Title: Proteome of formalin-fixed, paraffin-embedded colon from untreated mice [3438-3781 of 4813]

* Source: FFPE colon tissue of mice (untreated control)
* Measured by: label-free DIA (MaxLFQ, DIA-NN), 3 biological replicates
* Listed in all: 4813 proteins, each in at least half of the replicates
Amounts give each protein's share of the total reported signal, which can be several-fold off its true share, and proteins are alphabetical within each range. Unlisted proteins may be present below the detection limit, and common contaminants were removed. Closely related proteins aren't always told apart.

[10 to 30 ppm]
* Aaas
* Aak1
* Abhd11
* Acp2
* Actr1b
* Agfg1
* Ahsa2
* Ak4
* Akt1
* Aktip
* Alg2
* Alkbh7
* Ank1
* Ap3s2
* Aplf
* Aqr
* Arfgap1
* Arhgef12
* Arhgef6
* Arid1a
* Arl3
* Arvcf
* Ash2l
* Atg4b
* Atp6v0d1
* Atp7a
* Atp9b
* Atrx
* Auh
* Babam2
* Ca13
* Cadm3
* Camsap3
* Carmil1
* Cavin4
* Ccdc22
* Ccdc43
* Ccdc9b
* Cd2bp2
* Cd44
* Cd74
* Cdk4
* Cdk5
* Cers6
* Ces2e
* Chkb
* Ciao2a
* Ciao2b
* Clp1
* Clu
* Cma1
* Cmpk2
* Cmtm4
* Cnbp
* Cobl
* Cog3
* Commd4
* Coq5
* Coq7
* Cpsf2
* Crnkl1
* Crybg1
* Cul4a
* Cutc
* Cwc22
* Cyp4f14
* Cyp4f16
* Czib
* Daglb
* Dcaf5
* Dcaf7
* Dcakd
* Ddx3y
* Dhdh
* Dhrs3
* Dhx29
* Dhx36
* Dido1
* Dis3l2
* Dnajb2
* Dst
* Dtymk
* Ecsit
* Edc3
* Eefsec
* Ei24
* Eif2b1
* Eif2b5
* Elac2
* Elp1
* Elp2
* Elp3
* Emc4
* Emc7
* Endod1
* Eogt
* Epdr1
* Erc1
* Erlin1
* Exoc3
* Exoc5
* Exoc7
* Exosc4
* Exosc5
* Fam3a
* Fam50a
* Fcgr2
* Fhip2a
* Fkbp8
* Fn3krp
* Fntb
* Gabarapl2
* Galnt3
* Gamt
* Gap43
* Gatc
* Gbp7
* Gbp9
* Gcc1
* Gcg
* Gemin5
* Git1
* Gnai1
* Golim4
* Gorasp1
* Gpx7
* Gsdma
* Gsdmc3
* Gtf2b
* Gtf3c1
* Gtpbp1
* Hal
* Hdac10
* Hltf
* Hoga1
* Hook1
* Hook3
* Hspa14
* Ighv7-1
* Inpp4a
* Ints10
* Ints2
* Ipo4
* Isg20l2
* Itgb2
* Iws1
* Kif13a
* Kif21a
* Kpna2
* Krr1
* Ksr1
* Lama3
* Lamb3
* Llgl1
* Lrrfip1
* Magi3
* Mcmbp
* Mcrip2
* Mcur1
* Mettl7a3
* Mindy2
* Mki67
* Mlkl
* Mmab
* Mon2
* Mrpl20
* Mrpl28
* Mrpl3
* Mrpl40
* Mrpl54
* Mrto4
* Msh2
* Mtfp1
* Muc3
* Mxra8
* Mybph
* Myoz2
* Nap1l1
* Nat10
* Ncapd2
* Ncbp3
* Ncdn
* Nek9
* Nherf4
* Nol9
* Npl
* Nrp1
* Nsdhl
* Nt5c2
* Nub1
* Nup62
* Ocln
* Otud4
* Oxsr1
* Paip1
* Pard6b
* Parl
* Pbdc1
* Pbrm1
* Pcbp3
* Pds5b
* Pdzd11
* Pex5
* Pgm2l1
* Phkb
* Phykpl
* Pik3r4
* Pir
* Plekhf2
* Pnkp
* Poglut3
* Ppox
* Ppp1r13l
* Ppp1r3a
* Ppt1
* Pptc7
* Prkab2
* Prkaca
* Prrc2a
* Psen1
* Ptcd2
* Pten
* Ptges2
* Ptpre
* Pus7
* Rab21
* Rab8b
* Rad50
* Ralbp1
* Ralgapb
* Ramac
* Rbm26
* Rdh11
* Renbp
* Rfk
* Rhpn2
* Rmdn1
* Rnase4
* Rnaseh2a
* Rnf20
* Rnf31
* Rp2
* Rpap3
* Rpe
* Rps15
* Rps24
* Rps6ka4
* Rragc
* Rras2
* Rrp1
* Rwdd1
* Rwdd4
* Samd9l
* Scfd2
* Scly
* Scyl1
* Sec62
* Septin4
* Septin6
* Sestd1
* Shoc2
* Shroom3
* Sirpa
* Slc4a7
* Slc67a1
* Slc9a2
* Slc9a3
* Smap2
* Snap25
* Snap29
* Snta1
* Snx18
* Sowahb
* Spcs1
* Srp14
* Srsf10
* Ssbp3
* St14
* Stambp
* Stat6
* Stk17b
* Stk4
* Strn4
* Stx3
* Syn2
* Synj1
* Taf15
* Tax1bp1
* Tbc1d13
* Tbc1d17
* Tbc1d8b
* Tbc1d9b
* Tcaf2
* Tfam
* Thbd
* Thoc2
* Tinag
* Tkfc
* Tm9sf1
* Tmed3
* Tmem59
* Tmf1
* Tmub1
* Toe1
* Tpmt
* Tpp1
* Trafd1
* Trappc12
* Trappc6b
* Trim47
* Tsfm
* Tssc4
* Tubgcp3
* Tut7
* Twf2
* Txlna
* Uaca
* Ube2g2
* Ubr5
* Usp8
* Vars2
* Vbp1
* Vps18
* Vrk1
* Vtn
* Washc4
* Wdr11
* Wdr43
* Wdr44
* Wdr82
* Xpo5
* Yap1
* Ybx2
* Ythdc1
* Zc3h13
* Zc3h14
* Zc3h18
* Zfp36l1
* Zfpl1
* Zfr
* Znf326
* Znf512
* Znfx1
* Znrd2